Title: At4g20840, Berberine bridge enzyme-like 21, Arabidopsis thaliana

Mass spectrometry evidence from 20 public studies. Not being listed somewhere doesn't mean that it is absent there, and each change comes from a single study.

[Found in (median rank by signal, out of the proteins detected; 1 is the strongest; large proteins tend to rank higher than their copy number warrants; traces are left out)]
- leaf epidermis (Arabidopsis thaliana with Fusarium graminearum): no. 910 of 3600 (1 study)
- leaf epidermis: no. 940 of 3700 (1 study)
- root: no. 2200 of 7100 (2 studies, 1800 to 2500)
- leaf: no. 1700 of 4300 (1 study)
- shoot: no. 2000 of 5200 (4 studies, 1700 to 2500)
- seedling (Arabidopsis thaliana with Actinacidiphila bryophytorum): no. 1400 of 2400 (1 study)
- seedling (Arabidopsis thaliana with Actinacidiphila cocklensis): no. 1500 of 2400 (1 study)
- seedling: no. 2400 of 6000 (6 studies, 1600 to 4200)
- whole plant: no. 3100 of 8500 (2 studies, 2900 to 3200)
- seed: no. 5400 of 7800 (1 study)

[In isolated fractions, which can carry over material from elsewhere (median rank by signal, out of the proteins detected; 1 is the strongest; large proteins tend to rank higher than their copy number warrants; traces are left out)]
- leaf, apoplastic fluid: no. 23 of 1300 (1 study)
- leaf apoplast, apoplastic fluid: no. 80 of 1400 (2 studies, 41 to 120)
- leaf apoplast, apoplastic fluid (Arabidopsis thaliana with Albugo laibachii): no. 120 of 2000 (1 study)
- leaf apoplast, apoplastic fluid (Arabidopsis thaliana with Albugo candida): no. 140 of 2000 (1 study)

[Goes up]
- Arabidopsis thaliana Col-0 plants; nitrogen starvation vs control with nitrogen: 1.7x (n=4)
- Arabidopsis thaliana plants; nitrogen starvation vs control with nitrogen, in atg7 knockout: 1.5x (n=4)
- Arabidopsis thaliana plants; nitrogen starvation vs control with nitrogen, in atg8 nine-gene mutant: 1.6x (n=4)

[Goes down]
- rosettes of Arabidopsis thaliana Col-0 plants grown in 12 h light/12 h dark; 90 min twilight vs 0 min twilight in wild type: 1.6x (n=4)
- shoots of 14-day-old Arabidopsis thaliana seedlings grown on MS Gelzan plates; proUBQ10::sfGFP-MfnG (OMY-producing) vs wild type: 1.5x (n=3)